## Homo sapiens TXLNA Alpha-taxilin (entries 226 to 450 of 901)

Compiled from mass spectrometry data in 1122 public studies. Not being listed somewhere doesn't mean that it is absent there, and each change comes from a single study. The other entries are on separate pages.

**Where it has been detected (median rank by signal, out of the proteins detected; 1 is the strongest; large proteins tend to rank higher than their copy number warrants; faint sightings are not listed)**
  pancreatic tumor	no. 1600 of 8200 (2 studies, 1400 to 1700)
  A-498 cells	no. 1300 of 5300 (2 studies, 1100 to 1400)
  fibroblasts	no. 1400 of 6800 (5 studies, 660 to 2300)
  SW1990 cells	no. 1500 of 7000 (1 study)
  NB1 cells	no. 1600 of 8300 (2 studies, 1000 to 2200)
  glioma stem cells	no. 1500 of 7000 (3 studies, 1300 to 2200)
  SUM159PT cells	no. 1300 of 5600 (6 studies, 720 to 2900)
  NB4 cells	no. 1400 of 6000 (1 study)
  gastric cancer cell lines	no. 1500 of 7500 (1 study)
  UPMM3 cells	no. 1000 of 3200 (1 study)
  JHOC-5 cells	no. 1500 of 6900 (2 studies, 1200 to 1700)
  cholangiocytes	no. 1500 of 7500 (1 study)
  aortic endothelial cells	no. 1400 of 6100 (2 studies, 1000 to 1800)
  CCRF-CEM cells	no. 1100 of 3600 (1 study)
  JJN-3 cells	no. 1600 of 8400 (1 study)
  92-1 cells	no. 970 of 2900 (1 study)
  MM6 cells	no. 1400 of 5900 (1 study)
  H226 cells	no. 1000 of 3100 (1 study)
  DU145 cells	no. 1400 of 6200 (2 studies, 1300 to 1500)
  HEK293T cells (Homo sapiens with Human immunodeficiency virus 2)	no. 510 of 820 (1 study)
  brain endothelial cells	no. 1700 of 8500 (1 study)
  Kasumi-1 cells	no. 1200 of 4500 (3 studies, 660 to 1300)
  HEK293A cells	no. 1200 of 4400 (1 study)
  A549 cells	no. 1400 of 6300 (26 studies, middle half 1100 to 1900)
  Hep3B2.1-7 cells	no. 1500 of 6600 (1 study)
  OCI-AML5 cells	no. 1400 of 5900 (1 study)
  NCI-H929 cells	no. 1700 of 8500 (1 study)
  AC16 cells	no. 1500 of 6500 (2 studies, 1300 to 1600)
  cultured breast cell line	no. 1500 of 6900 (1 study)
  kidney endothelial cells	no. 1700 of 8500 (1 study)
  B-ALL cells	no. 790 of 1800 (1 study)
  SUIT-2 cells	no. 920 of 2500 (1 study)
  A549 cells (Homo sapiens with Severe acute respiratory syndrome coronavirus 2)	no. 1200 of 4100 (4 studies, 940 to 1800)
  GP2d cells	no. 1500 of 6200 (1 study)
  metastatic pancreatic ductal adenocarcinoma tumor	no. 1500 of 7000 (1 study)
  786-O cells	no. 870 of 2200 (1 study)
  embryonic stem cells	no. 1600 of 7100 (6 studies, 840 to 2300)
  SU-DIPGXIII cells	no. 960 of 2600 (1 study)
  EBC-1 cells	no. 1300 of 5000 (2 studies, 860 to 1800)
  HL-60 cells	no. 1400 of 5400 (5 studies, 1100 to 1600)
  HFF-1 cells (Homo sapiens with Human betaherpesvirus 5)	no. 1300 of 5100 (1 study)
  valve interstitial cells	no. 1600 of 7600 (1 study)
  RCC4 cells	no. 1500 of 6300 (1 study)
  HPAC cells	no. 1200 of 4300 (2 studies, 1100 to 1400)
  LS174T cells	no. 1300 of 4700 (2 studies, 880 to 1700)
  SIG-M5 cells	no. 1500 of 5800 (1 study)
  SKM-1 cells	no. 1500 of 6000 (1 study)
  tumor	no. 1500 of 6200 (1 study)
  cardiac endothelial cells	no. 1800 of 8400 (1 study)
  OCI-AML2 cells	no. 1400 of 5200 (2 studies, 1300 to 1500)
  stem cell-derived islets	no. 1300 of 4700 (1 study)
  induced pluripotent stem cells	no. 1700 of 7300 (17 studies, middle half 1300 to 2100)
  Jurkat cells	no. 1400 of 5000 (18 studies, middle half 1200 to 1600)
  SCC13 cells	no. 1300 of 4400 (1 study)
  PC-3 cells	no. 1500 of 5800 (10 studies, middle half 1200 to 1900)
  pancreatic neuroendocrine neoplasm	no. 1600 of 7000 (1 study)
  PL-21 cells	no. 1500 of 5700 (1 study)
  HBEC3-KT cells	no. 1300 of 4600 (1 study)
  kidney organoids	no. 1200 of 3800 (2 studies, 810 to 1600)
  H1688 cells	no. 910 of 2200 (1 study)
  TT cells	no. 1800 of 8100 (1 study)
  HUVEC	no. 1600 of 6300 (6 studies, 1100 to 4200)
  choroid plexus organoids	no. 1600 of 6300 (1 study)
  Caco-2 cells (Homo sapiens with Severe acute respiratory syndrome coronavirus 2)	no. 1400 of 5100 (4 studies, 1200 to 1900)
  lung	no. 1700 of 7300 (4 studies, 1400 to 3200)
  H9 embryonic stem cells	no. 1300 of 4600 (1 study)
  RS4;11 cells	no. 1500 of 5800 (1 study)
  OCI-AML3 cells	no. 1300 of 4300 (3 studies, 920 to 1800)
  NCI-H1975 cells	no. 1800 of 7900 (1 study)
  JSQ-3 cells	no. 1100 of 3300 (1 study)
  T cells	no. 1300 of 4400 (5 studies, 900 to 1900)
  liver endothelial cells	no. 1800 of 8400 (1 study)
  neuroblastoma cells	no. 1000 of 2700 (2 studies, 890 to 1200)
  DKFZ-BT66 cells	no. 1500 of 5700 (1 study)
  bronchial epithelial cells (Homo sapiens with Severe acute respiratory syndrome coronavirus 2)	no. 1500 of 5400 (1 study)
  DLD-1 cells	no. 1300 of 3800 (9 studies, middle half 950 to 1800)
  Capan-2 cells	no. 1200 of 3700 (2 studies, 1100 to 1400)
  OVCAR-3 cells	no. 1900 of 8700 (2 studies, 1300 to 2500)
  lung endothelial cells	no. 1900 of 8500 (1 study)
  BEAS-2B cells	no. 1500 of 5100 (2 studies, 1300 to 1600)
  ovarian tumor	no. 1800 of 7300 (3 studies, 1600 to 3200)
  aortic smooth muscle cells	no. 1500 of 5300 (1 study)
  HGEK-16 gingival keratinocytes (Homo sapiens with Aggregatibacter aphrophilus with Aggregatibacter actinomycetemcomitans)	no. 1200 of 3300 (1 study)
  coronary artery smooth muscle cells	no. 1200 of 3600 (2 studies, 1200 to 1300)
  H441 cells	no. 1800 of 7600 (3 studies, 720 to 2800)
  pancreatic duct-like organoids	no. 1500 of 5200 (2 studies, 840 to 2100)
  A549 cells (Homo sapiens with Human adenovirus C serotype 5)	no. 1500 of 5600 (1 study)
  Merkel cell carcinoma xenograft tumor (Homo sapiens with Mus musculus)	no. 2100 of 11000 (1 study)
  Ewing sarcoma xenograft tumors (Homo sapiens with Mus musculus)	no. 1600 of 5600 (1 study)
  naive pluripotent stem cells	no. 1400 of 4300 (1 study)
  Calu-3 cells	no. 1800 of 7400 (2 studies, 1400 to 2100)
  prefrontal cortex	no. 1900 of 8500 (1 study)
  podocytes	no. 1100 of 2700 (2 studies, 680 to 1500)
  SET-2 cells	no. 1600 of 5900 (1 study)
  brain microvascular endothelial cells	no. 1500 of 4900 (5 studies, 940 to 2200)
  U-87 MG cells	no. 1500 of 5200 (4 studies, 820 to 1700)
  NCI-H23 cells	no. 1600 of 5400 (2 studies, 1300 to 1900)
  iPSC-derived myoblasts	no. 1600 of 5700 (1 study)
  T47D cells	no. 1500 of 5200 (6 studies, 760 to 1800)
  Hs68 cells	no. 720 of 1200 (1 study)
  LNCaP cells	no. 1500 of 5000 (8 studies, middle half 1400 to 1900)
  A549 cells (Homo sapiens with Influenza A virus)	no. 1800 of 7100 (4 studies, 1400 to 2000)
  activated CD4+ T cells	no. 1200 of 3400 (1 study)
  RERF-LC-KJ cells	no. 1200 of 3300 (1 study)
  N/TERT keratinocytes	no. 1500 of 4700 (1 study)
  HepAD38 cells	no. 1400 of 4400 (1 study)
  gingival fibroblasts (Homo sapiens with Human alphaherpesvirus 1)	no. 1500 of 5200 (1 study)
  BT-474 cells	no. 1600 of 5800 (4 studies, 800 to 2000)
  HFF-1 cells	no. 1500 of 4700 (4 studies, 1100 to 2400)
  SNU-387 cells	no. 1700 of 6300 (2 studies, 1300 to 2200)
  H1299 cells	no. 1800 of 7300 (3 studies, 770 to 1900)
  RPMI-8226 cells	no. 1700 of 6200 (2 studies, 500 to 2900)
  blood outgrowth endothelial cells	no. 2000 of 8300 (1 study)
  OMM2.3 cells	no. 1200 of 3300 (1 study)
  HGEK-16 gingival keratinocytes (Homo sapiens with Aggregatibacter aphrophilus)	no. 1200 of 3300 (1 study)
  ALL-SIL cells	no. 1200 of 3300 (1 study)
  MelJuSo cells	no. 1500 of 5000 (2 studies, 1400 to 1700)
  HPDE cells	no. 1100 of 2500 (1 study)
  Caki-2 cells	no. 1200 of 3300 (1 study)
  trophectoderm-like cells	no. 2000 of 8600 (1 study)
  HFFF-TERT fibroblasts (Homo sapiens with human cytomegalovirus)	no. 1700 of 5800 (1 study)
  testis	no. 1700 of 5700 (1 study)
  iPSC-derived dopaminergic neurons	no. 2100 of 8800 (1 study)
  bronchial epithelial cells (Homo sapiens with Severe acute respiratory syndrome-related coronavirus)	no. 1600 of 5400 (1 study)
  MM.1S cells	no. 1700 of 5600 (8 studies, middle half 1300 to 2100)
  SUP-T1 cells	no. 1200 of 3100 (1 study)
  NCI-H1650 cells	no. 1300 of 3300 (1 study)
  colon organoids	no. 1600 of 5400 (2 studies, 1500 to 1700)
  ARPE-19 cells	no. 1800 of 6600 (2 studies, 1400 to 2200)
  HMC3 cells	no. 2000 of 8100 (2 studies, 1900 to 2100)
  hESC-derived organoids	no. 1900 of 7200 (1 study)
  endothelial cells	no. 1500 of 4300 (1 study)
  KGN cells	no. 1400 of 4100 (3 studies, 1200 to 1800)
  kidney tubulointerstitium	no. 1800 of 6800 (1 study)
  HPB-ALL cells	no. 1300 of 3200 (1 study)
  skin fibroblasts	no. 1500 of 4300 (8 studies, middle half 980 to 1600)
  EA.hy926 cells	no. 2000 of 7900 (2 studies)
  induced neurons	no. 1800 of 6700 (4 studies, 1000 to 2000)
  CD8+ CAR-T cells	no. 1800 of 6400 (1 study)
  LP-1 cells	no. 2000 of 8100 (1 study)
  THP-1 cells	no. 1600 of 5000 (16 studies, middle half 1400 to 2100)
  LOUCY cells	no. 1400 of 3600 (1 study)
  KM12 cells	no. 1700 of 5500 (2 studies, 1500 to 1900)
  HT-29 cells	no. 1900 of 7100 (6 studies, 780 to 2300)
  A549 cells (Homo sapiens with Influenza B virus)	no. 1700 of 5300 (1 study)
  astrocytes	no. 1400 of 4000 (3 studies, 1200 to 1900)
  MV4-11 cells	no. 1800 of 6300 (6 studies, 1100 to 2600)
  UPMD2 cells	no. 1300 of 3200 (1 study)
  colorectal cancer organoids	no. 1800 of 6200 (3 studies, 1600 to 3000)
  SK-N-BE(2) cells	no. 1900 of 6600 (2 studies, 1300 to 2400)
  urothelial tumoroids	no. 1400 of 3800 (1 study)
  P12-ICHIKAWA cells	no. 1300 of 3300 (1 study)
  keratinocytes	no. 1500 of 4100 (6 studies, 880 to 2600)
  PEER cells	no. 1300 of 3400 (1 study)
  myoblasts (Homo sapiens with Zika virus)	no. 1300 of 3300 (1 study)
  HGEK-16 gingival keratinocytes	no. 1300 of 3100 (1 study)
  melanoma	no. 2000 of 7300 (3 studies, 1400 to 3000)
  CD34+ hematopoietic stem/progenitor cells	no. 1900 of 7000 (1 study)
  KARPAS-45 cells	no. 1300 of 3400 (1 study)
  induced hepatocytes	no. 1800 of 5900 (1 study)
  prostate cancer cells	no. 2000 of 7100 (3 studies, 800 to 2600)
  A375R cells	no. 1800 of 5600 (1 study)
  MCF-7 cells	no. 1700 of 5200 (26 studies, middle half 1300 to 2200)
  RPE1 cells	no. 1400 of 3800 (4 studies, 900 to 2000)
  BT-20 cells	no. 1800 of 6000 (2 studies, 1400 to 2300)
  astrocytes (Homo sapiens with Severe acute respiratory syndrome coronavirus 2)	no. 1800 of 5600 (1 study)
  transplanted colon organoids	no. 1600 of 4700 (1 study)
  HSB-2 cells	no. 1400 of 3300 (1 study)
  meibomian gland carcinoma cells	no. 1400 of 3800 (1 study)
  LM3 cells	no. 1700 of 5300 (1 study)
  EOL-1 cells	no. 1800 of 5900 (1 study)
  K562 cells	no. 1900 of 6100 (21 studies, middle half 1200 to 2400)
  QH cells	no. 1400 of 3500 (1 study)
  HCT116 cells	no. 1800 of 5600 (30 studies, middle half 1300 to 2100)
  myoblasts	no. 1400 of 3400 (1 study)
  HT-1080 cells	no. 1700 of 5000 (5 studies, 620 to 2600)
  astrocytes (Homo sapiens with Human immunodeficiency virus 1 with Severe acute respiratory syndrome coronavirus 2)	no. 1800 of 5600 (1 study)
  Ramos cells	no. 1800 of 5500 (4 studies, 1400 to 2000)
  SK-BR-3 cells	no. 1800 of 5600 (3 studies, 1300 to 2000)
  pancreatic tumor stroma	no. 1100 of 1900 (1 study)
  NCI-H2030 cells	no. 1800 of 5600 (2 studies, 1800 to 1900)
  skeletal muscle myotubes	no. 1400 of 3400 (2 studies, 1200 to 1600)
  NCI-H292 cells	no. 1900 of 6000 (1 study)
  induced regulatory T cells	no. 1400 of 3500 (1 study)
  H4 cells	no. 1700 of 5100 (1 study)
  HepG2 cells	no. 1900 of 6000 (20 studies, middle half 1400 to 2400)
  hCMEC/D3 cells	no. 1800 of 5500 (2 studies, 1800 to 1900)
  pluripotent stem cells	no. 1800 of 5600 (1 study)
  iPSC-derived cardioids	no. 1700 of 4600 (1 study)
  DAOY cells	no. 1900 of 5900 (2 studies, 1400 to 2400)
  Burkitt lymphoma tumor	no. 1700 of 4900 (1 study)
  UPMM2 cells	no. 1300 of 3000 (1 study)
  MO3.13 cells	no. 1000 of 1700 (1 study)
  PNT1A cells	no. 1800 of 5300 (1 study)
  endothelial colony forming cells	no. 2200 of 8300 (1 study)
  MCF10A cells	no. 2000 of 6300 (7 studies, 1200 to 3200)
  neural stem cell spheroids	no. 1300 of 2600 (1 study)
  THP-1 cells (Homo sapiens with Semliki Forest virus)	no. 1700 of 4900 (1 study)
  nasal mucosa	no. 1600 of 4000 (1 study)
  dermal fibroblasts	no. 1800 of 5300 (10 studies, middle half 1500 to 2000)
  MOLM-13 cells	no. 1700 of 4800 (4 studies, 1300 to 2100)
  blastocyst	no. 1900 of 5800 (1 study)
  Hs 766T cells	no. 1200 of 2400 (2 studies, 1000 to 1400)
  bone marrow mesenchymal stromal cells	no. 1700 of 4800 (2 studies, 1600 to 1900)
  EGI-1 cells	no. 1900 of 5800 (1 study)
  HPAF-II cells	no. 1600 of 3800 (2 studies, 1300 to 1800)
  PSN1 cells	no. 2400 of 8900 (1 study)
  SK-N-SH cells	no. 1500 of 3300 (1 study)
  VCaP cells	no. 2000 of 6300 (2 studies, 1400 to 2600)
  THP-1 macrophages	no. 1900 of 5500 (7 studies, 530 to 2700)
  A2780 cells	no. 2000 of 6100 (4 studies, 780 to 2600)
  breast tumor	no. 1700 of 4500 (4 studies, 1600 to 3200)
  HGEK-16 gingival keratinocytes (Homo sapiens with Aggregatibacter actinomycetemcomitans)	no. 1500 of 3300 (1 study)
  coronary artery endothelial cells	no. 1800 of 4700 (3 studies, 1300 to 1800)
  A549-ACE2 cells (Homo sapiens with Severe acute respiratory syndrome-related coronavirus)	no. 1900 of 5700 (1 study)
  lung adenocarcinoma cells	no. 2200 of 7100 (2 studies, 1100 to 3300)
  CD4+ T cells	no. 1900 of 5200 (4 studies, 750 to 4200)
  umbilical vein endothelial cells	no. 1900 of 5600 (4 studies, 1300 to 3800)
  ovarian carcinoma	no. 1700 of 4400 (1 study)
  glioblastoma cells	no. 2100 of 6400 (5 studies, 490 to 3700)
  bone marrow plasma cells	no. 1800 of 4900 (2 studies, 1300 to 2400)
  WaGa cells (Homo sapiens with Merkel cell polyomavirus)	no. 1700 of 4200 (1 study)
  pancreatic cancer cells	no. 2100 of 6300 (3 studies, 1700 to 2400)
  cytotrophoblast progenitor cells	no. 1400 of 2900 (1 study)
  neural stem cells	no. 2400 of 8400 (2 studies, 1200 to 3600)